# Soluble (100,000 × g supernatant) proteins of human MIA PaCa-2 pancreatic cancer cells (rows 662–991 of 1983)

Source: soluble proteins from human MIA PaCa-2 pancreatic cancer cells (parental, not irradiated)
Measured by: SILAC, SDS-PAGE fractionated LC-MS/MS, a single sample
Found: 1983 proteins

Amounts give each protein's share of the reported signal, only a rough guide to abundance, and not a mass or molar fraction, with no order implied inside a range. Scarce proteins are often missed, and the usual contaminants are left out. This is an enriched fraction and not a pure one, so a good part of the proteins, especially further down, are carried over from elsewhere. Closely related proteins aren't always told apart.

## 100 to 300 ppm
symbol,name,usual location
ACOT13,Acyl-coenzyme A thioesterase 13,cytoplasm and cytosol
ACOT9,"Acyl-coenzyme A thioesterase 9, mitochondrial",mitochondrion
ACP1,Low molecular weight phosphotyrosine protein phosphatase,cytoplasm
ARF6,ADP-ribosylation factor 6,cytoplasm and cytosol
ARPC5,Actin-related protein 2/3 complex subunit 5,cytoplasm and cytoskeleton
BZW2,eIF5-mimic protein 1,cytoplasm
CALB2,Calretinin,synapse and cell projection
CAPNS1/CAPNS2,Calpain small subunit 1,cytoplasm and cell membrane
CCT7,T-complex protein 1 subunit eta,cytoplasm
CHMP1A,Charged multivesicular body protein 1a,cytoplasm and endosome membrane
COPS6,COP9 signalosome complex subunit 6,nucleus and cytoplasm
CTBP1,C-terminal-binding protein 1,cytoplasm and nucleus
CTSZ,Cathepsin Z,lysosome
CTTN,Src substrate cortactin,cytoplasm and cytoskeleton
DCTPP1,dCTP pyrophosphatase 1,mitochondrion and nucleus
DNAJB1,DnaJ homolog subfamily B member 1,cytoplasm and nucleus
DNAJC8,DnaJ homolog subfamily C member 8,nucleus
DNPH1,5-hydroxymethyl-dUMP N-hydrolase,cytoplasm and nucleus
DRG2,Developmentally-regulated GTP-binding protein 2,nucleus and cytoplasm
EIF3B,Eukaryotic translation initiation factor 3 subunit B,cytoplasm and stress granule
FAHD2A,"Oxaloacetate tautomerase FAHD2A, mitochondrial",mitochondrion
FSCN1,Fascin,cytoplasm and cytosol
GAA,Lysosomal alpha-glucosidase,lysosome
GET3,ATPase GET3,cytoplasm and endoplasmic reticulum
GFUS,GDP-L-fucose synthase,
GLS,"Glutaminase kidney isoform, mitochondrial",mitochondrion and cytoplasm
GMFB,Glia maturation factor beta,
HEBP2,Heme-binding protein 2,cytoplasm and mitochondrion
HNRNPAB,Heterogeneous nuclear ribonucleoprotein A/B,nucleus and cytoplasm
HSPA4L,Heat shock 70 kDa protein 4L,cytoplasm and nucleus
HUWE1,E3 ubiquitin-protein ligase HUWE1,cytoplasm and nucleus
ILKAP,Integrin-linked kinase-associated serine/threonine phosphatase 2C,cytoplasm
ISG15,Ubiquitin-like protein ISG15,cytoplasm and secreted
MCM4,DNA replication licensing factor MCM4,nucleus and chromosome
MCTS1,Malignant T-cell-amplified sequence 1,cytoplasm
MRI1,Methylthioribose-1-phosphate isomerase,nucleus and cytoplasm
NIT2,Omega-amidase NIT2,cytoplasm
NUCB1,Nucleobindin-1,Golgi and cytoplasm
PAFAH1B1,Platelet-activating factor acetylhydrolase IB subunit beta,cytoplasm and cytoskeleton
PITPNA,Phosphatidylinositol transfer protein alpha isoform,cytoplasm and nucleus
PPAT,Amidophosphoribosyltransferase,
PPM1F,Protein phosphatase 1F,
PPP1R2/PPP1R2B,Protein phosphatase inhibitor 2,
PPP5C,Serine/threonine-protein phosphatase 5,nucleus and cytoplasm
PRMT5,Protein arginine N-methyltransferase 5,cytoplasm and nucleus
PSMA3,Proteasome subunit alpha type-3,cytoplasm and nucleus
PSPH,Phosphoserine phosphatase,cytoplasm and cytosol
PTMS,Parathymosin,
RAB6A/RAB6B,Ras-related protein Rab-6A,Golgi and cytoplasmic vesicle
RANBP3,Ran-binding protein 3,cytoplasm and nucleus
RAP1GDS1,Rap1 GTPase-GDP dissociation stimulator 1,cytoplasm and cytosol
RBM8A,RNA-binding protein 8A,nucleus and cytoplasm
RTN4,Reticulon-4,endoplasmic reticulum and cell membrane
SERPINB8,Serpin B8,cytoplasm
SNRPD2,Small nuclear ribonucleoprotein Sm D2,cytoplasm and cytosol
SNX12,Sorting nexin-12,membrane
SRA1,Steroid receptor RNA activator 1,nucleus and cytoplasm
STAT3,Signal transducer and activator of transcription 3,cytoplasm and nucleus
STK24,Serine/threonine-protein kinase 24,cytoplasm and nucleus
TGM2,Protein-glutamine gamma-glutamyltransferase 2,cytoplasm and cytosol
TPD52L2,Tumor protein D54,
TST,Thiosulfate sulfurtransferase,mitochondrion
UBA5,Ubiquitin-like modifier-activating enzyme 5,cytoplasm and nucleus
UBA6,Ubiquitin-like modifier-activating enzyme 6,
UBE2C,Ubiquitin-conjugating enzyme E2 C,
UBE2I,SUMO-conjugating enzyme UBC9,nucleus and cytoplasm
UBQLN1,Ubiquilin-1,cytoplasm and nucleus
VARS1,Valine--tRNA ligase,
VCPIP1,Deubiquitinating protein VCPIP1,nucleus and cytoplasm
XPOT,Exportin-T,nucleus and cytoplasm
ZPR1,Zinc finger protein ZPR1,nucleus and nucleolus

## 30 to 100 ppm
symbol,description,usual location
AACS,Acetoacetyl-CoA synthetase,cytoplasm and cytosol
ABCE1,ATP-binding cassette sub-family E member 1,cytoplasm and mitochondrion
ACO1,Cytoplasmic aconitate hydratase,cytoplasm and cytosol
ACOX1,Peroxisomal acyl-coenzyme A oxidase 1,peroxisome
ACSF2,"Medium-chain acyl-CoA ligase ACSF2, mitochondrial",mitochondrion
ACSF3,"Malonate--CoA ligase ACSF3, mitochondrial",mitochondrion
ACYP1,Acylphosphatase-1,
ADA,Adenosine deaminase,cell membrane and cell junction
ADISSP,Adipose-secreted signaling protein,secreted
ADPRS,ADP-ribosylhydrolase ARH3,nucleus and cytoplasm
AHCYL1/AHCYL2,S-adenosylhomocysteine hydrolase-like protein 1,endoplasmic reticulum and cytoplasm
AHNAK2,Protein AHNAK2,nucleus
AIFM1,"Apoptosis-inducing factor 1, mitochondrial",mitochondrion and cytoplasm
AK3,"GTP:AMP phosphotransferase AK3, mitochondrial",mitochondrion
AKT1,RAC-alpha serine/threonine-protein kinase,cytoplasm and nucleus
ALDH5A1,"Succinate-semialdehyde dehydrogenase, mitochondrial",mitochondrion
APEH,Acylamino-acid-releasing enzyme,cytoplasm
API5,Apoptosis inhibitor 5,nucleus and cytoplasm
ARF5,ADP-ribosylation factor 5,Golgi and cytoplasm
ARMC6,Armadillo repeat-containing protein 6,
ARPC5L,Actin-related protein 2/3 complex subunit 5-like protein,cytoplasm and cytoskeleton
ATG4B,Cysteine protease ATG4B,cytoplasm and cytosol
ATOX1,Copper transport protein ATOX1,
ATP5F1C,"ATP synthase F(1) complex subunit gamma, mitochondrial",mitochondrion
ATP5F1D,"ATP synthase F(1) complex subunit delta, mitochondrial",mitochondrion
ATP6V1C1,V-type proton ATPase subunit C 1,cytoplasmic vesicle and secretory vesicle
ATP6V1E1,V-type proton ATPase subunit E 1,apical cell membrane and cytoplasmic vesicle
ATP6V1G1,V-type proton ATPase subunit G 1,apical cell membrane
ATP6V1H,V-type proton ATPase subunit H,cytoplasmic vesicle and clathrin-coated vesicle membrane
BID,BH3-interacting domain death agonist,cytoplasm and mitochondrion
BROX,BRO1 domain-containing protein BROX,nucleus
C12orf57,Protein C10,cytoplasm
CAD,Multifunctional protein CAD,cytoplasm and nucleus
CAPN1,Calpain-1 catalytic subunit,cytoplasm and cell membrane
CARD16/CASP1,Caspase recruitment domain-containing protein 16,
CARM1,Histone-arginine methyltransferase CARM1,nucleus and cytoplasm
CARS1,"Cysteine--tRNA ligase, cytoplasmic",cytoplasm
CASP8,Caspase-8,cytoplasm and nucleus
CAST,Calpastatin,
CAT,Catalase,peroxisome
CAVIN1,Caveolae-associated protein 1,membrane and caveola
CCT4,T-complex protein 1 subunit delta,cytoplasm and melanosome
CDK5,Cyclin-dependent kinase 5,cytoplasm and nucleus
CFL2,Cofilin-2,nucleus and cytoplasm
CHMP4A,Charged multivesicular body protein 4a,cytoplasmic vesicle membrane and late endosome membrane
CKS2,Cyclin-dependent kinases regulatory subunit 2,
CLIP1,CAP-Gly domain-containing linker protein 1,cytoplasm and cytoskeleton
COASY,Bifunctional coenzyme A synthase,cytoplasm and mitochondrion
COLGALT1,Procollagen galactosyltransferase 1,endoplasmic reticulum
CORO1C,Coronin-1C,cell membrane and cell projection
COX4I1,"Cytochrome c oxidase subunit 4 isoform 1, mitochondrial",mitochondrion
COX5A,"Cytochrome c oxidase subunit 5A, mitochondrial",mitochondrion
CRIP2,Cysteine-rich protein 2,
CSDE1,Cold shock domain-containing protein E1,cytoplasm and stress granule
CSK,Tyrosine-protein kinase CSK,cytoplasm and cell membrane
CSNK2A3/CSNK2A1,Casein kinase II subunit alpha 3,
CSRP1,Cysteine and glycine-rich protein 1,nucleus
CTSA,Lysosomal protective protein,lysosome
CZIB,CXXC motif containing zinc binding protein,
DARS2,"Aspartate--tRNA ligase, mitochondrial",mitochondrion
DBNL,Drebrin-like protein,cytoplasm and cytoskeleton
DCUN1D1,DCN1-like protein 1,nucleus and cytoplasm
DDX6,Probable ATP-dependent RNA helicase DDX6,cytoplasm and p-body
DENR,Density-regulated protein,cytoplasm
DHRS4,Dehydrogenase/reductase SDR family member 4,peroxisome and nucleus
DIABLO,Diablo IAP-binding mitochondrial protein,mitochondrion and cytoplasm
DIAPH1,Protein diaphanous homolog 1,cell membrane and cell projection
DNAJC7,DnaJ homolog subfamily C member 7,cytoplasm and nucleus
DPP9,Dipeptidyl peptidase 9,cytoplasm and cytosol
DPYD,Dihydropyrimidine dehydrogenase [NADP(+)],cytoplasm
DYNLL2,"Dynein light chain 2, cytoplasmic",cytoplasm and cytoskeleton
ECHDC1,Ethylmalonyl-CoA decarboxylase,cytoplasm and cytosol
ECI2,Enoyl-CoA delta isomerase 2,mitochondrion and peroxisome
EIF1/EIF1B,Eukaryotic translation initiation factor 1,cytoplasm
EIF4A3,Eukaryotic initiation factor 4A-III,nucleus and cytoplasm
ELAC2,Zinc phosphodiesterase ELAC protein 2,mitochondrion and nucleus
EML4,Echinoderm microtubule-associated protein-like 4,cytoplasm and cytoskeleton
ENOPH1,Enolase-phosphatase E1,cytoplasm and nucleus
FAM50A,Protein FAM50A,nucleus
FBXO2,F-box only protein 2,cytoplasm and microsome membrane
FBXO22,F-box only protein 22,cytoplasm and nucleus
FEN1,Flap endonuclease 1,nucleus and nucleolus
FKBP2,Peptidyl-prolyl cis-trans isomerase FKBP2,endoplasmic reticulum
FKBP5,Peptidyl-prolyl cis-trans isomerase FKBP5,cytoplasm and nucleus
FTL,Ferritin light chain,cytoplasmic vesicle and autophagosome
GALE,UDP-glucose 4-epimerase,
GBP1/GBP2,Guanylate-binding protein 1,cytoplasmic vesicle membrane and Golgi
GCDH,"Glutaryl-CoA dehydrogenase, mitochondrial",mitochondrion
GGH,Gamma-glutamyl hydrolase,secreted and extracellular space
GINS2,DNA replication complex GINS protein PSF2,nucleus and chromosome
GPS1,COP9 signalosome complex subunit 1,cytoplasm and nucleus
GRB2,Growth factor receptor-bound protein 2,nucleus and cytoplasm
GSTM1,Glutathione S-transferase Mu 1,cytoplasm
HADHB,"Trifunctional enzyme subunit beta, mitochondrial",mitochondrion and endoplasmic reticulum
HAGH,"Hydroxyacylglutathione hydrolase, mitochondrial",mitochondrion and cytoplasm
HCFC1,Host cell factor 1,cytoplasm and nucleus
HDAC2,Histone deacetylase 2,nucleus and cytoplasm
HEBP1,Heme-binding protein 1,cytoplasm
HINT2,Adenosine 5'-monophosphoramidase HINT2,mitochondrion
IDH3G,"Isocitrate dehydrogenase [NAD] subunit gamma, mitochondrial",mitochondrion
IFI35,Interferon-induced 35 kDa protein,cytoplasm and nucleus
IFT25,Intraflagellar transport protein 25 homolog,cell projection and cilium
IMPA1,Inositol monophosphatase 1,cytoplasm
IMPDH2,Inosine-5'-monophosphate dehydrogenase 2,cytoplasm and nucleus
IPO9,Importin-9,cytoplasm and nucleus
ISYNA1,Inositol-3-phosphate synthase 1,cytoplasm
IVD,"Isovaleryl-CoA dehydrogenase, mitochondrial",mitochondrion
KPNA4,Importin subunit alpha-3,cytoplasm and nucleus
LAMP1,Lysosome-associated membrane glycoprotein 1,lysosome and endosome membrane
LARS1,"Leucine--tRNA ligase, cytoplasmic",cytoplasm
LMNB2,Lamin-B2,nucleus
LSM2,U6 snRNA-associated Sm-like protein LSm2,nucleus
LSM3,U6 snRNA-associated Sm-like protein LSm3,nucleus
LYPLA1,Acyl-protein thioesterase 1,cytoplasm and cell membrane
MACF1,"Microtubule-actin cross-linking factor 1, isoforms 1/2/3/4/5",cytoplasm and cytoskeleton
MAD2L1,Mitotic spindle assembly checkpoint protein MAD2A,nucleus and chromosome
MANF,Mesencephalic astrocyte-derived neurotrophic factor,secreted and endoplasmic reticulum
MAPK14,Mitogen-activated protein kinase 14,cytoplasm and nucleus
MBNL1/MBNL2,Muscleblind-like protein 1,nucleus and cytoplasm
METAP2,Methionine aminopeptidase 2,cytoplasm
MIPEP,Mitochondrial intermediate peptidase,mitochondrion
MIX23,Protein MIX23,
MMUT,"Methylmalonyl-CoA mutase, mitochondrial",mitochondrion and cytoplasm
MRPL12,Large ribosomal subunit protein bL12m,mitochondrion
MVD,Diphosphomevalonate decarboxylase,cytoplasm
MYL1/MYL3,"Myosin light chain 1/3, skeletal muscle isoform",
NADK2,"NAD kinase 2, mitochondrial",mitochondrion
NAGK,N-acetyl-D-glucosamine kinase,
NFU1,"NFU1 iron-sulfur cluster scaffold homolog, mitochondrial",mitochondrion and cytoplasm
NHLRC2,NHL repeat-containing protein 2,cytoplasm and cytosol
NIBAN2,Protein Niban 2,cytoplasm and cytosol
NIF3L1,NIF3-like protein 1,cytoplasm and nucleus
NIPSNAP2,Protein NipSnap homolog 2,mitochondrion
NIPSNAP3A,Protein NipSnap homolog 3A,cytoplasm and cytosol
NPC2,NPC intracellular cholesterol transporter 2,secreted and endoplasmic reticulum
NPEPL1,Probable aminopeptidase NPEPL1,
NPM3,Nucleoplasmin-3,nucleus and nucleolus
NQO2,Ribosyldihydronicotinamide dehydrogenase [quinone],cytoplasm
NSFL1C,NSFL1 cofactor p47,nucleus and Golgi
NT5C2,Cytosolic purine 5'-nucleotidase,cytoplasm and cytosol
NUDT1,Oxidized purine nucleoside triphosphate hydrolase,cytoplasm and cytosol
NUP37,Nucleoporin Nup37,chromosome and centromere
NUP43,Nucleoporin Nup43,chromosome and centromere
OGT,UDP-N-acetylglucosamine--peptide N-acetylglucosaminyltransferase 110 kDa subunit,nucleus and cytoplasm
OXCT1,"Succinyl-CoA:3-ketoacid coenzyme A transferase 1, mitochondrial",mitochondrion
PABPN1,Polyadenylate-binding protein 2,nucleus and cytoplasm
PAPSS1,Bifunctional 3'-phosphoadenosine 5'-phosphosulfate synthase 1,
PC,"Pyruvate carboxylase, mitochondrial",mitochondrion
PCNP,PEST proteolytic signal-containing nuclear protein,nucleus
PCYT2,Ethanolamine-phosphate cytidylyltransferase,
PDCD10,Programmed cell death protein 10,cytoplasm and Golgi
PDHB,"Pyruvate dehydrogenase E1 component subunit beta, mitochondrial",mitochondrion
PDLIM1,PDZ and LIM domain protein 1,cytoplasm and cytoskeleton
PDLIM5,PDZ and LIM domain protein 5,postsynaptic density and presynapse
PEA15,Astrocytic phosphoprotein PEA-15,cytoplasm
PFKL,"ATP-dependent 6-phosphofructokinase, liver type",cytoplasm
PGM3,Phosphoacetylglucosamine mutase,
PGP,Glycerol-3-phosphate phosphatase,
PIN1,Peptidyl-prolyl cis-trans isomerase NIMA-interacting 1,nucleus and cytoplasm
PMM2,Phosphomannomutase 2,cytoplasm
POLD1,DNA polymerase delta catalytic subunit,nucleus
POLR2H,"DNA-directed RNA polymerases I, II, and III subunit RPABC3",nucleus and nucleolus
POTEE/POTEI/POTEF/…,POTE ankyrin domain family member E,
PPIL1,Peptidyl-prolyl cis-trans isomerase-like 1,nucleus
PPP2R5D,Serine/threonine-protein phosphatase 2A 56 kDa regulatory subunit delta isoform,cytoplasm and nucleus
PRKACA,cAMP-dependent protein kinase catalytic subunit alpha,cytoplasm and cell membrane
PRKAR2A,cAMP-dependent protein kinase type II-alpha regulatory subunit,cytoplasm and cell membrane
PRPS2,Ribose-phosphate pyrophosphokinase 2,
PSMB1,Proteasome subunit beta type-1,cytoplasm and nucleus
PSMB5,Proteasome subunit beta type-5,cytoplasm and nucleus
PSMC1,26S proteasome regulatory subunit 4,cytoplasm and nucleus
PSMC3,26S proteasome regulatory subunit 6A,cytoplasm and nucleus
PSMD10,26S proteasome non-ATPase regulatory subunit 10,cytoplasm and nucleus
PSMD13,26S proteasome non-ATPase regulatory subunit 13,
PSMD9,26S proteasome non-ATPase regulatory subunit 9,
PSMF1,Proteasome inhibitor PI31 subunit,cytoplasm and endoplasmic reticulum
PSMG3,Proteasome assembly chaperone 3,
PSMG4,Proteasome assembly chaperone 4,
PTER,N-acetyltaurine hydrolase,cytoplasm and cytosol
PUS7,Pseudouridylate synthase 7 homolog,nucleus
PXN,Paxillin,cytoplasm and cytoskeleton
QTRT1,Queuine tRNA-ribosyltransferase catalytic subunit 1,cytoplasm and mitochondrion
RAB14,Ras-related protein Rab-14,recycling endosome and early endosome membrane
RAB1B/RAB1C,Ras-related protein Rab-1B,cytoplasm and membrane
RAB2A,Ras-related protein Rab-2A,endoplasmic reticulum and melanosome
RACK1,Small ribosomal subunit protein RACK1,cell membrane and cytoplasm
RARS2,"Probable arginine--tRNA ligase, mitochondrial",mitochondrion
RBBP7,Histone-binding protein RBBP7,nucleus
RBM12,RNA-binding protein 12,nucleus
RCN2,Reticulocalbin-2,endoplasmic reticulum
REXO2,"Oligoribonuclease, mitochondrial",mitochondrion and cytoplasm
RHEB,GTP-binding protein Rheb,endomembrane system and lysosome
RHOA,Transforming protein RhoA,cell membrane and cytoplasm
RIDA,2-iminobutanoate/2-iminopropanoate deaminase,cytoplasm and nucleus
RPA1,Replication protein A 70 kDa DNA-binding subunit,nucleus and pml body
RPA2,Replication protein A 32 kDa subunit,nucleus and pml body
RPIA,Ribose-5-phosphate isomerase,
RPRD1B,Regulation of nuclear pre-mRNA domain-containing protein 1B,nucleus
RPS14,Small ribosomal subunit protein uS11,cytoplasm and nucleus
RPS6KA1,Ribosomal protein S6 kinase alpha-1,nucleus and cytoplasm
RRM1,Ribonucleoside-diphosphate reductase large subunit,cytoplasm
SARNP,SAP domain-containing ribonucleoprotein,nucleus
SART1,U4/U6.U5 tri-snRNP-associated protein 1,nucleus
SCFD1,Sec1 family domain-containing protein 1,cytoplasm and endoplasmic reticulum
SDCBP,Syntenin-1,cell junction and focal adhesion
SEC13,Protein SEC13 homolog,cytoplasmic vesicle and copii-coated vesicle membrane
SEPHS1,"Selenide, water dikinase 1",cell membrane and nucleus
SF1,Splicing factor 1,nucleus
SF3B3,Splicing factor 3B subunit 3,nucleus
SHMT1,"Serine hydroxymethyltransferase, cytosolic",cytoplasm
SHPK,Sedoheptulokinase,cytoplasm
SMYD5,Protein-lysine N-trimethyltransferase SMYD5,cytoplasm
SNX3,Sorting nexin-3,early endosome and cytoplasmic vesicle
SNX5,Sorting nexin-5,endosome and early endosome
SPTB,"Spectrin beta chain, erythrocytic",cytoplasm and cytoskeleton
SRP9,Signal recognition particle 9 kDa protein,cytoplasm
SRR,Serine racemase,
SUCLG1,"Succinate--CoA ligase [ADP/GDP-forming] subunit alpha, mitochondrial",mitochondrion
SUMF2,Inactive C-alpha-formylglycine-generating enzyme 2,endoplasmic reticulum
SUPT6H,Transcription elongation factor SPT6,nucleus
SYNCRIP,Heterogeneous nuclear ribonucleoprotein Q,cytoplasm and microsome
TACO1,Translational activator of cytochrome c oxidase 1,mitochondrion
TANGO2,Transport and Golgi organization protein 2 homolog,cytoplasm and mitochondrion
TBRG4,FAST kinase domain-containing protein 4,mitochondrion
TCEAL4,Transcription elongation factor A protein-like 4,nucleus
TCP1,T-complex protein 1 subunit alpha,cytoplasm and cytosol
THOC3,THO complex subunit 3,nucleus
TIGAR,"Fructose-2,6-bisphosphatase TIGAR",cytoplasm and nucleus
TIMM13,Mitochondrial import inner membrane translocase subunit Tim13,mitochondrion
TIPRL,TIP41-like protein,cytoplasm
TMA7,Translation machinery-associated protein 7,
TMPO,"Lamina-associated polypeptide 2, isoforms beta/gamma",nucleus and cytoplasm
TNPO1,Transportin-1,cytoplasm and nucleus
TOR1B,Torsin-1B,endoplasmic reticulum and nucleus
TRIP10,Cdc42-interacting protein 4,cytoplasm and cytoskeleton
TRMT5,tRNA (guanine(37)-N(1))-methyltransferase,mitochondrion and nucleus
TRNT1,"CCA tRNA nucleotidyltransferase 1, mitochondrial",mitochondrion and cytoplasm
TTC1,Tetratricopeptide repeat protein 1,
TTC38,Tetratricopeptide repeat protein 38,
TWF1,Twinfilin-1,cytoplasm and cytoskeleton
TWF2,Twinfilin-2,cytoplasm and cytoskeleton
TXNDC12,Thioredoxin domain-containing protein 12,endoplasmic reticulum
UBE2K,Ubiquitin-conjugating enzyme E2 K,cytoplasm
UBE2O,(E3-independent) E2 ubiquitin-conjugating enzyme,cytoplasm and nucleus
UBXN1,UBX domain-containing protein 1,cytoplasm
UCHL5,Ubiquitin carboxyl-terminal hydrolase isozyme L5,cytoplasm and nucleus
UCK2,Uridine-cytidine kinase 2,
UFC1,Ubiquitin-fold modifier-conjugating enzyme 1,
UFM1,Ubiquitin-fold modifier 1,nucleus and cytoplasm
UGDH,UDP-glucose 6-dehydrogenase,
USO1,General vesicular transport factor p115,cytoplasm and cytosol
USP11,Ubiquitin carboxyl-terminal hydrolase 11,nucleus and cytoplasm
USP7,Ubiquitin carboxyl-terminal hydrolase 7,nucleus and cytoplasm
VBP1,Prefoldin subunit 3,cytoplasm and nucleus
WDR77,Methylosome protein WDR77,nucleus and cytoplasm
WNK1,Serine/threonine-protein kinase WNK1,cytoplasm and nucleus
XPNPEP1,Xaa-Pro aminopeptidase 1,cytoplasm and cytosol
XPO7,Exportin-7,cytoplasm and nucleus
XRN2,5'-3' exoribonuclease 2,nucleus and nucleolus